AGR2 (Anterior gradient 2, protein disulphide isomerase family member) in Bos taurus [F1N3J3]

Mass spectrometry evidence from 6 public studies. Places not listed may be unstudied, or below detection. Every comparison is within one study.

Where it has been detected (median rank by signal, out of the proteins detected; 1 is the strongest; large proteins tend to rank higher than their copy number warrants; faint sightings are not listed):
• submandibular gland: no. 23 of 3100 (1 study)
• milk somatic cells: no. 950 of 1500 (1 study)
• Brie cheese (microbial community with Bos taurus): no. 940 of 1400 (1 study)

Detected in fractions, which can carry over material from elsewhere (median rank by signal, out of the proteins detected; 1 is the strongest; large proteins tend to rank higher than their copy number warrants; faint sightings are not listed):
• oviduct, decellularized extracellular matrix: no. 98 of 2500 (1 study)
• uterine fluid, extracellular vesicles: no. 160 of 1600 (2 studies, 140 to 190)

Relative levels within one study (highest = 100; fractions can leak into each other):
• oviduct decellularized extracellular matrix 100, endometrium decellularized extracellular matrix 2

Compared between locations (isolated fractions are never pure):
• Bos taurus decellularized extracellular matrix | endometrium vs oviduct | 37× lower (n=10)